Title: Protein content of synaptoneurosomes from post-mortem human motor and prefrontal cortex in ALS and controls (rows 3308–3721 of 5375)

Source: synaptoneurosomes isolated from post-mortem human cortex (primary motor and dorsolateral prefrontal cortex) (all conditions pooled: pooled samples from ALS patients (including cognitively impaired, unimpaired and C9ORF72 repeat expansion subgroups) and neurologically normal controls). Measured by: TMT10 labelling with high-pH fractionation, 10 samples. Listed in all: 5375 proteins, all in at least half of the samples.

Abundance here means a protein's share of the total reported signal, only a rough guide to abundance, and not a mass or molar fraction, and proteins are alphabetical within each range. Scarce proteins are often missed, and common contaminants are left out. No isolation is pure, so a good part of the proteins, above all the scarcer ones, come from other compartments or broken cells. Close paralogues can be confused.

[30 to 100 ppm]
- Mth938 domain-containing protein (AAMDC) [Q9H7C9]
- Angio-associated migratory cell protein (AAMP) [Q13685]
- Phospholipid-transporting ATPase ABCA3 (ABCA3) [Q99758]
- Putative protein-lysine deacylase ABHD14B (ABHD14B) [Q96IU4]
- Monoacylglycerol lipase ABHD6 (ABHD6) [Q9BV23]
- Acyl-CoA dehydrogenase family member 11 (ACAD11) [Q709F0]
- Acyl-CoA-binding domain-containing protein 7 (ACBD7) [Q8N6N7]
- Aminoacylase-1 (ACY1) [Q03154]
- Hydroxyacid-oxoacid transhydrogenase, mitochondrial (ADHFE1) [Q8IWW8]
- Alpha-1,3/1,6-mannosyltransferase ALG2 (ALG2) [Q9H553]
- Amphoterin-induced protein 1 (AMIGO1) [Q86WK6]
- AMP deaminase 3 (AMPD3) [Q01432]
- Anoctamin-6 (ANO6) [Q4KMQ2]
- Anoctamin-8 (ANO8) [Q9HCE9]
- Apolipoprotein B-100 (APOB) [P04114]
- Arf-GAP with Rho-GAP domain, ANK repeat and PH domain-containing protein 1 (ARAP1) [Q96P48]
- Rho guanine nucleotide exchange factor 18 (ARHGEF18) [Q6ZSZ5]
- ADP-ribosylation factor-like protein 1 (ARL1) [P40616]
- Armadillo repeat-containing protein 8 (ARMC8) [Q8IUR7]
- Actin-related protein 2/3 complex subunit 1B (ARPC1B) [O15143]
- cAMP-regulated phosphoprotein 19 (ARPP19) [P56211]
- ATPase family AAA domain-containing protein 3B (ATAD3B) [Q5T9A4]
- Autophagy-related protein 16-1 (ATG16L1) [Q676U5]
- Autophagy protein 5 (ATG5) [Q9H1Y0]
- Phospholipid-transporting ATPase IK (ATP8B3) [O60423]
- Attractin (ATRN) [O75882]
- Ataxin-2 (ATXN2) [Q99700]
- Zinc-alpha-2-glycoprotein (AZGP1) [P25311]
- BAI1-associated protein 3 (BAIAP3) [O94812]
- Bargin (BARGIN) [Q6ZT62]
- Gamma-butyrobetaine dioxygenase (BBOX1) [O75936]
- Branched-chain-amino-acid aminotransferase, mitochondrial (BCAT2) [O15382]
- Bcl-2-like protein 2 (BCL2L2) [Q92843]
- Brain-enriched guanylate kinase-associated protein (BEGAIN) [Q9BUH8]
- BRI3-binding protein (BRI3BP) [Q8WY22]
- BMP/retinoic acid-inducible neural-specific protein 2 (BRINP2) [Q9C0B6]
- Complement C1q subcomponent subunit B (C1QB) [P02746]
- C2 domain-containing protein 2 (C2CD2) [Q9Y426]
- C2 calcium-dependent domain-containing protein 4C (C2CD4C) [Q8TF44]
- Protein C3orf33 (C3orf33) [Q6P1S2]
- Carbonic anhydrase-related protein 10 (CA10) [Q9NS85]
- Voltage-dependent calcium channel gamma-2 subunit (CACNG2) [Q9Y698]
- Cytosolic arginine sensor for mTORC1 subunit 2 (CASTOR2) [A6NHX0]
- Voltage-dependent calcium channel beta subunit-associated regulatory protein (CBARP) [Q8N350]
- E3 ubiquitin-protein ligase CBL (CBL) [P22681]
- Cystathionine beta-synthase (CBS) [P35520]
- CD63 antigen (CD63) [P08962]
- Ceramide transfer protein (CERT1) [Q9Y5P4]
- Complement factor B (CFB) [P00751]
- Rab proteins geranylgeranyltransferase component A 1 (CHM) [P24386]
- Probable cytosolic iron-sulfur protein assembly protein CIAO1 (CIAO1) [O76071]
- Calcium and integrin-binding protein 1 (CIB1) [Q99828]
- Chloride channel CLIC-like protein 1 (CLCC1) [Q96S66]
- H(+)/Cl(-) exchange transporter 4 (CLCN4) [P51793]
- H(+)/Cl(-) exchange transporter 7 (CLCN7) [P51798]
- Chloride channel protein ClC-Kb (CLCNKB) [P51801]
- Claudin domain-containing protein 1 (CLDND1) [Q9NY35]
- CAP-Gly domain-containing linker protein 3 (CLIP3) [Q96DZ5]
- Calmin (CLMN) [Q96JQ2]
- UMP-CMP kinase 2, mitochondrial (CMPK2) [Q5EBM0]
- Beta-Ala-His dipeptidase (CNDP1) [Q96KN2]
- Metal transporter CNNM2 (CNNM2) [Q9H8M5]
- Metal transporter CNNM3 (CNNM3) [Q8NE01]
- Contactin-5 (CNTN5) [O94779]
- Centriolin (CNTRL) [Q7Z7A1]
- Cytochrome c oxidase assembly factor 3 homolog, mitochondrial (COA3) [Q9Y2R0]
- Cytochrome c oxidase assembly factor 6 homolog (COA6) [Q5JTJ3]
- Conserved oligomeric Golgi complex subunit 7 (COG7) [P83436]
- COMM domain-containing protein 5 (COMMD5) [Q9GZQ3]
- COP9 signalosome complex subunit 7a (COPS7A) [Q9UBW8]
- Atypical kinase COQ8A, mitochondrial (COQ8A) [Q8NI60]
- Coronin-2A (CORO2A) [Q92828]
- Cytochrome c oxidase subunit 7A2, mitochondrial (COX7A2) [P14406]
- Carboxypeptidase D (CPD) [O75976]
- CREB-regulated transcription coactivator 1 (CRTC1) [Q6UUV9]
- Cullin-9 (CUL9) [Q8IWT3]
- Cytochrome b5 (CYB5A) [P00167]
- Lanosterol 14-alpha demethylase (CYP51A1) [Q16850]
- Cytohesin-3 (CYTH3) [O43739]
- DDB1- and CUL4-associated factor 7 (DCAF7) [P61962]
- m7GpppX diphosphatase (DCPS) [Q96C86]
- Epithelial discoidin domain-containing receptor 1 (DDR1) [Q08345]
- Peroxisomal 2,4-dienoyl-CoA reductase [(3E)-enoyl-CoA-producing] (DECR2) [Q9NUI1]
- DENN domain-containing protein 5A (DENND5A) [Q6IQ26]
- GATOR1 complex protein DEPDC5 (DEPDC5) [O75140]
- Derlin-1 (DERL1) [Q9BUN8]
- DNA fragmentation factor subunit alpha (DFFA) [O00273]
- Dihydroorotate dehydrogenase (quinone), mitochondrial (DHODH) [Q02127]
- ATP-dependent DNA/RNA helicase DHX36 (DHX36) [Q9H2U1]
- Dickkopf-related protein 3 (DKK3) [Q9UBP4]
- DnaJ homolog subfamily C member 12 (DNAJC12) [Q9UKB3]
- 5-hydroxymethyl-dUMP N-hydrolase (DNPH1) [O43598]
- Dolichol-phosphate mannosyltransferase subunit 1 (DPM1) [O60762]
- Thymidylate kinase (DTYMK) [P23919]
- Enhancer of mRNA-decapping protein 4 (EDC4) [Q6P2E9]
- Endothelin receptor type B (EDNRB) [P24530]
- Elongation factor 1-delta (EEF1D) [P29692]
- Eukaryotic translation initiation factor 1 (EIF1) [P41567]
- Translation initiation factor eIF2B subunit alpha (EIF2B1) [Q14232]
- Translation initiation factor eIF2B subunit gamma (EIF2B3) [Q9NR50]
- Translation initiation factor eIF2B subunit epsilon (EIF2B5) [Q13144]
- Eukaryotic translation initiation factor 3 subunit D (EIF3D) [O15371]
- Eukaryotic translation initiation factor 3 subunit K (EIF3K) [Q9UBQ5]
- Eukaryotic translation initiation factor 3 subunit M (EIF3M) [Q7L2H7]
- Eukaryotic translation initiation factor 4E (EIF4E) [P06730]
- ELAV-like protein 1 (ELAVL1) [Q15717]
- Engulfment and cell motility protein 2 (ELMO2) [Q96JJ3]
- ER membrane protein complex subunit 3 (EMC3) [Q9P0I2]
- ER membrane protein complex subunit 4 (EMC4) [Q5J8M3]
- Echinoderm microtubule-associated protein-like 1 (EML1) [O00423]
- Echinoderm microtubule-associated protein-like 6 (EML6) [Q6ZMW3]
- Bis(5'-adenosyl)-triphosphatase ENPP4 (ENPP4) [Q9Y6X5]
- Ectonucleoside triphosphate diphosphohydrolase 3 (ENTPD3) [O75355]
- Band 4.1-like protein 4B (EPB41L4B) [Q9H329]
- Ephrin type-A receptor 5 (EPHA5) [P54756]
- Ecotropic viral integration site 5 protein homolog (EVI5) [O60447]
- Protein FAM185A (FAM185A) [Q8N0U4]
- Protein FAM234B (FAM234B) [A2RU67]
- Protein FAM91A1 (FAM91A1) [Q658Y4]
- Protocadherin Fat 3 (FAT3) [Q8TDW7]
- FHF complex subunit HOOK interacting protein 2A (FHIP2A) [Q5W0V3]
- Formin-like protein 1 (FMNL1) [O95466]
- Protein farnesyltransferase subunit beta (FNTB) [P49356]
- FAD-dependent oxidoreductase domain-containing protein 1 (FOXRED1) [Q96CU9]
- FXYD domain-containing ion transport regulator 7 (FXYD7) [P58549]
- GRB2-associated-binding protein 1 (GAB1) [Q13480]
- Gamma-aminobutyric acid receptor subunit alpha-2 (GABRA2) [P47869]
- Gamma-aminobutyric acid receptor subunit alpha-4 (GABRA4) [P48169]
- Large ribosomal subunit protein mL64 (GADD45GIP1) [Q8TAE8]
- Polypeptide N-acetylgalactosaminyltransferase 2 (GALNT2) [Q10471]
- Golgi to ER traffic protein 4 homolog (GET4) [Q7L5D6]
- GTPase IMAP family member 4 (GIMAP4) [Q9NUV9]
- Glutamate dehydrogenase 2, mitochondrial (GLUD2) [P49448]
- Guanine nucleotide-binding protein G(i) subunit alpha-3 (GNAI3) [P08754]
- Guanine nucleotide-binding protein subunit beta-like protein 1 (GNB1L) [Q9BYB4]
- Golgin subfamily A member 4 (GOLGA4) [Q13439]
- Golgi SNAP receptor complex member 2 (GOSR2) [O14653]
- Glypican-4 (GPC4) [O75487]
- Glycerophosphocholine phosphodiesterase GPCPD1 (GPCPD1) [Q9NPB8]
- Uracil nucleotide/cysteinyl leukotriene receptor (GPR17) [Q13304]
- Prosaposin receptor GPR37 (GPR37) [O15354]
- G-protein coupled receptor family C group 5 member B (GPRC5B) [Q9NZH0]
- Metabotropic glutamate receptor 7 (GRM7) [Q14831]
- Glutathione S-transferase theta-2B (GSTT2B/GSTT2) [P0CG30]
- GTP-binding protein 10 (GTPBP10) [A4D1E9]
- Putative GTP-binding protein 6 (GTPBP6) [O43824]
- Intracellular hyaluronan-binding protein 4 (HABP4) [Q5JVS0]
- HCLS1-associated protein X-1 (HAX1) [O00165]
- Histone deacetylase 4 (HDAC4) [P56524]
- Protein HID1 (HID1) [Q8IV36]
- Hypoxia-inducible factor 1-alpha inhibitor (HIF1AN) [Q9NWT6]
- High mobility group nucleosome-binding domain-containing protein 4 (HMGN4) [O00479]
- Heterogeneous nuclear ribonucleoprotein F (HNRNPF) [P52597]
- 11-beta-hydroxysteroid dehydrogenase 1 (HSD11B1) [P28845]
- Estradiol 17-beta-dehydrogenase 11 (HSD17B11) [Q8NBQ5]
- Heat shock 70 kDa protein 6 (HSPA6) [P17066]
- Hsp70-binding protein 1 (HSPBP1) [Q9NZL4]
- Intercellular adhesion molecule 1 (ICAM1) [P05362]
- Antiviral innate immune response effector IFIT1 (IFIT1) [P09914]
- Cation-independent mannose-6-phosphate receptor (IGF2R) [P11717]
- Immunoglobulin kappa constant (IGKC) [P01834]
- NF-kappa-B essential modulator (IKBKG) [Q9Y6K9]
- Interleukin-1 receptor accessory protein-like 1 (IL1RAPL1) [Q9NZN1]
- Protein IMPACT (IMPACT) [Q9P2X3]
- Immunoglobulin superfamily containing leucine-rich repeat protein 2 (ISLR2) [Q6UXK2]
- Isochorismatase domain-containing protein 2 (ISOC2) [Q96AB3]
- Inositol-tetrakisphosphate 1-kinase (ITPK1) [Q13572]
- Tyrosine-protein kinase JAK1 (JAK1) [P23458]
- Junction-mediating and -regulatory protein (JMY) [Q8N9B5]
- Inward rectifier potassium channel 4 (KCNJ4) [P48050]
- Small conductance calcium-activated potassium channel protein 3 (KCNN3/KCNN1/KCNN2) [Q9UGI6]
- BTB/POZ domain-containing adapter for CUL3-mediated RhoA degradation protein 3 (KCTD10/TNFAIP1/KCTD13) [Q9H3F6]
- Dyslexia-associated protein KIAA0319-like protein (KIAA0319L) [Q8IZA0]
- Kinesin-like protein KIF21B (KIF21B) [O75037]
- Importin subunit alpha-5 (KPNA1) [P52294]
- Kinase suppressor of Ras 2 (KSR2) [Q6VAB6]
- Lysocardiolipin acyltransferase 1 (LCLAT1) [Q6UWP7]
- Probable D-lactate dehydrogenase, mitochondrial (LDHD) [Q86WU2]
- Galectin-3 (LGALS3) [P17931]
- Galectin-7 (LGALS7) [P47929]
- Galectin-related protein (LGALSL) [Q3ZCW2]
- Serine/threonine-protein kinase LMTK3 (LMTK3) [Q96Q04]
- LON peptidase N-terminal domain and RING finger protein 2 (LONRF2) [Q1L5Z9]
- Lysophosphatidylcholine acyltransferase 2 (LPCAT2) [Q7L5N7]
- Leucine-rich repeat and fibronectin type-III domain-containing protein 4 (LRFN4) [Q6PJG9]
- Leucine-rich repeats and immunoglobulin-like domains protein 1 (LRIG1) [Q96JA1]
- Low-density lipoprotein receptor-related protein 4 (LRP4) [O75096]
- Leucine-rich repeat flightless-interacting protein 2 (LRRFIP2) [Q9Y608]
- Ly-6/neurotoxin-like protein 1 (LYNX1) [P0DP58]
- Acyl-protein thioesterase 2 (LYPLA2) [O95372]
- Complex III assembly factor LYRM7 (LYRM7) [Q5U5X0]
- Leucine zipper putative tumor suppressor 3 (LZTS3) [O60299]
- Macoilin (MACO1) [Q8N5G2]
- Core histone macro-H2A.1 (MACROH2A1) [O75367]
- m-AAA protease-interacting protein 1, mitochondrial (MAIP1) [Q8WWC4]
- Dual specificity mitogen-activated protein kinase kinase 5 (MAP2K5) [Q13163]
- Methyltransferase-like 26 (METTL26) [Q96S19]
- Mitofusin-1 (MFN1) [Q8IWA4]
- Melanoma inhibitory activity protein 2 (MIA2) [Q96PC5]
- E3 ubiquitin-protein ligase MIB2 (MIB2) [Q96AX9]
- Calcium uptake protein 1, mitochondrial (MICU1) [Q9BPX6]
- Migration and invasion enhancer 1 (MIEN1) [Q9BRT3]
- Ubiquitin carboxyl-terminal hydrolase MINDY-1 (MINDY1) [Q8N5J2]
- Ubiquitin carboxyl-terminal hydrolase MINDY-2 (MINDY2) [Q8NBR6]
- Mitochondrial intermediate peptidase (MIPEP) [Q99797]
- Molybdenum cofactor biosynthesis protein 1 (MOCS1) [Q9NZB8]
- Vacuolar fusion protein MON1 homolog B (MON1B) [Q7L1V2]
- Large ribosomal subunit protein uL13m (MRPL13) [Q9BYD1]
- Large ribosomal subunit protein uL2m (MRPL2) [Q5T653]
- Large ribosomal subunit protein uL24m (MRPL24) [Q96A35]
- Large ribosomal subunit protein bL28m (MRPL28) [Q13084]
- Large ribosomal subunit protein uL30m (MRPL30) [Q8TCC3]
- Small ribosomal subunit protein uS12m (MRPS12) [O15235]
- Small ribosomal subunit protein uS17m (MRPS17) [Q9Y2R5]
- Large ribosomal subunit protein mL66 (MRPS18A) [Q9NVS2]
- Small ribosomal subunit protein uS3m (MRPS24) [Q96EL2]
- Small ribosomal subunit protein bS1m (MRPS28) [Q9Y2Q9]
- Large ribosomal subunit protein mL65 (MRPS30) [Q9NP92]
- Ribosome-recycling factor, mitochondrial (MRRF) [Q96E11]
- Methylsterol monooxygenase 1 (MSMO1) [Q15800]
- Cytochrome b (MT-CYB) [P00156]
- Mitochondrial amidoxime-reducing component 1 (MTARC1) [Q5VT66]
- Phosphatidylinositol-3,5-bisphosphate 3-phosphatase MTMR6 (MTMR6) [Q9Y217]
- Phosphatidylinositol-3-phosphate phosphatase MTMR7 (MTMR7) [Q9Y216]
- Poly(A) RNA polymerase, mitochondrial (MTPAP) [Q9NVV4]
- Unconventional myosin-IXa (MYO9A) [B2RTY4]
- N-alpha-acetyltransferase 50 (NAA50) [Q9GZZ1]
- Nicotinate phosphoribosyltransferase (NAPRT) [Q6XQN6]
- SH2/SH3 adapter protein NCK1 (NCK1) [P16333]
- Acyl carrier protein, mitochondrial (NDUFAB1) [O14561]
- Complex I intermediate-associated protein 30, mitochondrial (NDUFAF1) [Q9Y375]
- Arginine-hydroxylase NDUFAF5, mitochondrial (NDUFAF5) [Q5TEU4]
- Ubiquitin-like protein NEDD8 (NEDD8) [Q15843]
- NFU1 iron-sulfur cluster scaffold homolog, mitochondrial (NFU1) [Q9UMS0]
- Protein NipSnap homolog 3B (NIPSNAP3B) [Q9BS92]
- RNA-binding protein Nova-2 (NOVA2) [Q9UNW9]
- Neuronal pentraxin receptor (NPTXR) [O95502]
- 5'(3')-deoxyribonucleotidase, cytosolic type (NT5C) [Q8TCD5]
- Cytosolic purine 5'-nucleotidase (NT5C2) [P49902]
- NudC domain-containing protein 1 (NUDCD1) [Q96RS6]
- Neuronal tyrosine-phosphorylated phosphoinositide-3-kinase adapter 1 (NYAP1) [Q6ZVC0]
- Protein odr-4 homolog (ODR4) [Q5SWX8]
- ORM1-like protein 3 (ORMDL3/ORMDL1/ORMDL2) [Q8N138]
- Protein OSCP1 (OSCP1) [Q8WVF1]
- tRNA N6-adenosine threonylcarbamoyltransferase (OSGEP) [Q9NPF4]
- OTU domain-containing protein 7B (OTUD7B) [Q6GQQ9]
- P2Y purinoceptor 12 (P2RY12) [Q9H244]
- Protein kinase C and casein kinase substrate in neurons protein 3 (PACSIN3) [Q9UKS6]
- Serine/threonine-protein kinase PAK 5 (PAK5) [Q9P286]
- Pantothenate kinase 2, mitochondrial (PANK2) [Q9BZ23]
- Bifunctional 3'-phosphoadenosine 5'-phosphosulfate synthase 1 (PAPSS1) [O43252]
- Presenilin-associated rhomboid-like protein, mitochondrial (PARL) [Q9H300]
- Protein mono-ADP-ribosyltransferase PARP4 (PARP4) [Q9UKK3]
- Probable proline--tRNA ligase, mitochondrial (PARS2) [Q7L3T8]
- Protocadherin-17 (PCDH17) [O14917]
- Peptide deformylase, mitochondrial (PDF) [Q9HBH1]
- [Pyruvate dehydrogenase (acetyl-transferring)] kinase isozyme 1, mitochondrial (PDK1) [Q15118]
- Peflin (PEF1) [Q9UBV8]
- Peroxisomal biogenesis factor 3 (PEX3) [P56589]
- Peroxisomal targeting signal 1 receptor (PEX5) [P50542]
- Phosphoglycerate mutase 2 (PGAM2) [P15259]
- Phosphoglycerate kinase 2 (PGK2) [P07205]
- CDP-diacylglycerol--glycerol-3-phosphate 3-phosphatidyltransferase, mitochondrial (PGS1) [Q32NB8]
- PH domain leucine-rich repeat-containing protein phosphatase 1 (PHLPP1) [O60346]
- Phytanoyl-CoA dioxygenase, peroxisomal (PHYH) [O14832]
- Phosphatidylinositol 4-phosphate 3-kinase C2 domain-containing subunit alpha (PIK3C2A) [O00443]
- Phosphatidylinositol 4,5-bisphosphate 3-kinase catalytic subunit alpha isoform (PIK3CA) [P42336]
- Phosphatidylinositol 4,5-bisphosphate 3-kinase catalytic subunit beta isoform (PIK3CB) [P42338]
- 1-phosphatidylinositol 3-phosphate 5-kinase (PIKFYVE) [Q9Y2I7]
- Pirin (PIR) [O00625]
- Putative phospholipase B-like 2 (PLBD2) [Q8NHP8]
- 1-phosphatidylinositol 4,5-bisphosphate phosphodiesterase eta-2 (PLCH2) [O75038]
- Pleckstrin homology domain-containing family A member 2 (PLEKHA2) [Q9HB19]
- Phospholipid scramblase 3 (PLSCR3) [Q9NRY6]
- Plexin domain-containing protein 2 (PLXDC2) [Q6UX71]
- Paraneoplastic antigen Ma2 (PNMA2) [Q9UL42]
- Purine nucleoside phosphorylase (PNP) [P00491]
- Protein-serine O-palmitoleoyltransferase porcupine (PORCN) [Q9H237]
- Protein phosphatase Mn(2+)-dependent 1K (PPM1K) [Q8N3J5]
- Protein phosphatase 1 regulatory subunit 12B (PPP1R12B) [O60237]
- Protein phosphatase 1 regulatory subunit 12C (PPP1R12C) [Q9BZL4]
- Protein phosphatase inhibitor 2 (PPP1R2/PPP1R2B) [P41236]
- Serine/threonine-protein phosphatase 2A 55 kDa regulatory subunit B gamma isoform (PPP2R2C) [Q9Y2T4]
- Serine/threonine-protein phosphatase 2A 56 kDa regulatory subunit gamma isoform (PPP2R5C) [Q13362]
- Serine/threonine-protein phosphatase 6 regulatory subunit 1 (PPP6R1) [Q9UPN7]
- PRA1 family protein 2 (PRAF2) [O60831]
- Prickle-like protein 2 (PRICKLE2) [Q7Z3G6]
- Proteasome subunit beta type-8 (PSMB8) [P28062]
- 26S proteasome non-ATPase regulatory subunit 10 (PSMD10) [O75832]
- 26S proteasome non-ATPase regulatory subunit 5 (PSMD5) [Q16401]
- Pleiotrophin (PTN) [P21246]
- Receptor-type tyrosine-protein phosphatase beta (PTPRB) [P23467]
- Receptor-type tyrosine-protein phosphatase gamma (PTPRG) [P23470]
- Poly(U)-binding-splicing factor PUF60 (PUF60) [Q9UHX1]
- Pseudouridylate synthase 1 homolog (PUS1) [Q9Y606]
- PX domain-containing protein kinase-like protein (PXK) [Q7Z7A4]
- Glycogen phosphorylase, liver form (PYGL) [P06737]
- Queuosine 5'-phosphate N-glycosylase/hydrolase (QNG1) [Q5T6V5]
- Glutamyl-tRNA(Gln) amidotransferase subunit A, mitochondrial (QRSL1) [Q9H0R6]
- Ras-related protein Rab-2B (RAB2B) [Q8WUD1]
- Ras-related protein Rab-37 (RAB37) [Q96AX2]
- Ras-related protein Rab-39A (RAB39A) [Q14964]
- Ras-related protein Rab-5A (RAB5A) [P20339]
- Ras-related protein Rab-9A (RAB9A) [P51151]
- Guanine nucleotide exchange factor MSS4 (RABIF) [P47224]
- Rab-like protein 2B (RABL2B/RABL2A) [Q9UNT1]
- RAS guanyl-releasing protein 2 (RASGRP2) [Q7LDG7]
- RNA-binding protein 4B (RBM4B/RBM4) [Q9BQ04]
- Retinoid-binding protein 7 (RBP7) [Q96R05]
- Protein RCC2 (RCC2) [Q9P258]
- Transcription factor p65 (RELA) [Q04206]
- Reticulophagy regulator 3 (RETREG3) [Q86VR2]
- All-trans-retinol 13,14-reductase (RETSAT) [Q6NUM9]
- Riboflavin kinase (RFK) [Q969G6]
- Regucalcin (RGN) [Q15493]
- Rhomboid domain-containing protein 2 (RHBDD2) [Q6NTF9]
- GTP-binding protein Rit2 (RIT2) [Q99578]
- Regulator of MON1-CCZ1 complex (RMC1) [Q96DM3]
- Ribonuclease T2 (RNASET2) [O00584]
- Large ribosomal subunit protein eL42 (RPL36A) [P83881]
- Small ribosomal subunit protein eS21 (RPS21) [P63220]
- Ribosomal L1 domain-containing protein 1 (RSL1D1) [O76021]
- Protein S100-A6 (S100A6) [P06703]
- Sarcosine dehydrogenase, mitochondrial (SARDH) [Q9UL12]
- NAD(+) hydrolase SARM1 (SARM1) [Q6SZW1]
- Secernin-3 (SCRN3) [Q0VDG4]
- Succinate dehydrogenase [ubiquinone] cytochrome b small subunit, mitochondrial (SDHD) [O14521]
- Protein transport protein Sec61 subunit alpha isoform 1 (SEC61A1) [P61619]
- Serine incorporator 1 (SERINC1) [Q9NRX5]
- Serine incorporator 3 (SERINC3) [Q13530]
- Plasma protease C1 inhibitor (SERPING1) [P05155]
- Histone-lysine N-methyltransferase SETD7 (SETD7) [Q8WTS6]
- Solute carrier family 12 member 9 (SLC12A9) [Q9BXP2]
- Sodium-dependent phosphate transporter 2 (SLC20A2) [Q08357]
- Solute carrier family 25 member 36 (SLC25A36) [Q96CQ1]
- Sodium-coupled neutral amino acid symporter 1 (SLC38A1) [Q9H2H9]
- Solute carrier family 41 member 3 (SLC41A3) [Q96GZ6]
- Cationic amino acid transporter 2 (SLC7A2) [P52569]
- SLIT and NTRK-like protein 1 (SLITRK1) [Q96PX8]
- Sphingomyelin phosphodiesterase 3 (SMPD3) [Q9NY59]
- Protein-lysine N-trimethyltransferase SMYD5 (SMYD5) [Q6GMV2]
- U5 small nuclear ribonucleoprotein 200 kDa helicase (SNRNP200) [O75643]
- U1 small nuclear ribonucleoprotein 70 kDa (SNRNP70) [P08621]
- U2 small nuclear ribonucleoprotein A' (SNRPA1) [P09661]
- Small nuclear ribonucleoprotein Sm D3 (SNRPD3) [P62318]
- NHP2-like protein 1 (SNU13) [P55769]
- Sorting nexin-18 (SNX18) [Q96RF0]
- SPARC-like protein 1 (SPARCL1) [Q14515]
- Signal peptidase complex subunit 3 (SPCS3) [P61009]
- Osteopontin (SPP1) [P10451]
- Sepiapterin reductase (SPR) [P35270]
- Sprouty-related, EVH1 domain-containing protein 1 (SPRED1) [Q7Z699]
- Serine racemase (SRR) [Q9GZT4]
- Serrate RNA effector molecule homolog (SRRT) [Q9BXP5]
- Signal transducing adapter molecule 2 (STAM2) [O75886]
- STARD3 N-terminal-like protein (STARD3NL) [O95772]
- Signal transducer and activator of transcription 6 (STAT6) [P42226]
- Double-stranded RNA-binding protein Staufen homolog 2 (STAU2) [Q9NUL3]
- Striatin-4 (STRN4) [Q9NRL3]
- Syntaxin-16 (STX16) [O14662]
- Synaptic vesicle 2-related protein (SVOP) [Q8N4V2]
- Synaptogyrin-2 (SYNGR2) [O43760]
- Translational activator of cytochrome c oxidase 1 (TACO1) [Q9BSH4]
- Serine/threonine-protein kinase TAO3 (TAOK3) [Q9H2K8]
- TBC1 domain family member 4 (TBC1D4) [O60343]
- TBC1 domain family member 7 (TBC1D7) [Q9P0N9]
- TRPM8 channel-associated factor 1 (TCAF1) [Q9Y4C2]
- Transcription elongation factor A protein-like 6 (TCEAL6) [Q6IPX3]
- Teneurin-3 (TENM3) [Q9P273]
- Nucleolysin TIAR (TIAL1) [Q01085]
- Rho guanine nucleotide exchange factor TIAM1 (TIAM1) [Q13009]
- Mitochondrial import inner membrane translocase subunit Tim13 (TIMM13) [Q9Y5L4]
- Mitochondrial import inner membrane translocase subunit Tim17-B (TIMM17B) [O60830]
- Transmembrane 9 superfamily member 3 (TM9SF3) [Q9HD45]
- Protein TMED8 (TMED8) [Q6PL24]
- Transmembrane protein 143 (TMEM143) [Q96AN5]
- Transmembrane protein 47 (TMEM47) [Q9BQJ4]
- Transmembrane protein 70, mitochondrial (TMEM70) [Q9BUB7]
- Transmembrane protein with metallophosphoesterase domain (TMPPE) [Q6ZT21]
- Transportin-2 (TNPO2) [O14787]
- Mitochondrial import receptor subunit TOM20 homolog (TOMM20) [Q15388]
- DNA topoisomerase 1 (TOP1) [P11387]
- Trafficking protein particle complex subunit 1 (TRAPPC1) [Q9Y5R8]
- Trafficking protein particle complex subunit 13 (TRAPPC13) [A5PLN9]
- Tripartite motif-containing protein 46 (TRIM46) [Q7Z4K8]
- Transient receptor potential cation channel subfamily V member 2 (TRPV2) [Q9Y5S1]
- Pseudouridylate synthase TRUB1 (TRUB1) [Q8WWH5]
- Translin-associated protein X (TSNAX) [Q99598]
- Tetraspanin-8 (TSPAN8) [P19075]
- Tau-tubulin kinase 1 (TTBK1) [Q5TCY1]
- Tetratricopeptide repeat protein 9B (TTC9B) [Q8N6N2]
- Tumor suppressor candidate 2 (TUSC2) [O75896]
- Twinfilin-1 (TWF1) [Q12792]
- UDP-N-acetylhexosamine pyrophosphorylase-like protein 1 (UAP1L1) [Q3KQV9]
- Ubiquitin-associated domain-containing protein 1 (UBAC1) [Q9BSL1]
- Ubiquitin-conjugating enzyme E2 D3 (UBE2D3) [P61077]
- Ubiquitin-conjugating enzyme E2 L3 (UBE2L3/UBE2L5) [P68036]
- Ubiquitin-like protein 3 (UBL3) [O95164]
- Ubiquilin-1 (UBQLN1) [Q9UMX0]
- Ubiquitin-fold modifier-conjugating enzyme 1 (UFC1) [Q9Y3C8]
- Regulator of nonsense transcripts 2 (UPF2) [Q9HAU5]
- Ubiquitin carboxyl-terminal hydrolase 54 (USP54) [Q70EL1]
- Ubiquitin carboxyl-terminal hydrolase 9Y (USP9Y) [O00507]
- Vacuolar ATPase assembly integral membrane protein VMA21 (VMA21) [Q3ZAQ7]
- Vacuolar protein sorting-associated protein 26C (VPS26C) [O14972]
- Vacuolar protein-sorting-associated protein 36 (VPS36) [Q86VN1]
- NEDD4-like E3 ubiquitin-protein ligase WWP1 (WWP1) [Q9H0M0]
- Endoplasmic reticulum membrane adapter protein XK (XK) [P51811]
- Palmitoyltransferase ZDHHC20 (ZDHHC20) [Q5W0Z9]
- Zinc finger RNA-binding protein (ZFR) [Q96KR1]
- Zinc finger FYVE domain-containing protein 21 (ZFYVE21) [Q9BQ24]
- Protein ZNF365 (ZNF365) [Q70YC5]
- Zinc finger Ran-binding domain-containing protein 2 (ZRANB2) [O95218]
- Protein zyg-11 homolog B (ZYG11B) [Q9C0D3]